## Proteins co-purifying with FLAG-tagged MORC7 from Arabidopsis thaliana flower buds

MORC7 is one of several Arabidopsis MICRORCHIDIA ATPases needed for transposon silencing and heterochromatin compaction, and it sits at sites of RNA-directed DNA methylation (RdDM). FLAG-tagged MORC7 was immunoprecipitated with anti-FLAG beads from floral tissue of transgenic plants, in some runs from native lysate and in others from formaldehyde-crosslinked nuclei. The same procedure on untagged wild-type Col-0 plants served as the background control.

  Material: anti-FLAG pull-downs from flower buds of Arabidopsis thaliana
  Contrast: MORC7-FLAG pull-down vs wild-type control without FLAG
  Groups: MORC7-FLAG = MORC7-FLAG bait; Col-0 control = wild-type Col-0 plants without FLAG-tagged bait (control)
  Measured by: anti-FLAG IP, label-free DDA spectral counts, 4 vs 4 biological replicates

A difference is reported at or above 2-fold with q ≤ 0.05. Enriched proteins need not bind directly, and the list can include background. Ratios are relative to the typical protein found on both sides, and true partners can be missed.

Of 3489 proteins compared, 7 were enriched.

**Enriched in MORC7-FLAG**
MORC7 (Protein MICRORCHIDIA 7) [F4JRS4]: 71-fold; At4g02480 (AAA-type ATPase family protein) [AT4G02480]: 16-fold; NRPE1 (DNA-directed RNA polymerase V subunit 1) [Q5D869]: 6-fold.

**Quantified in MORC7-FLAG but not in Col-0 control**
LUG (Transcriptional corepressor LEUNIG) [Q9FUY2]: 4/4 replicates; LUH (Transcriptional corepressor LEUNIG_HOMOLOG) [O48847]: 4/4 replicates; SEU (Transcriptional corepressor SEUSS) [Q8W234]: 4/4 replicates; MORC4 (Protein MICRORCHIDIA 4) [F4KAF2]: 4/4 replicates.

Besides the bait, the enriched proteins include MORC4 and NRPE1, the largest subunit of RNA polymerase V, which fits an association of MORC7 with the Pol V arm of RdDM. The LEUNIG, LEUNIG_HOMOLOG and SEUSS transcriptional corepressors were detected only with the tagged bait. Because part of the data comes from crosslinked nuclei, some hits may reflect chromatin proximity rather than direct binding.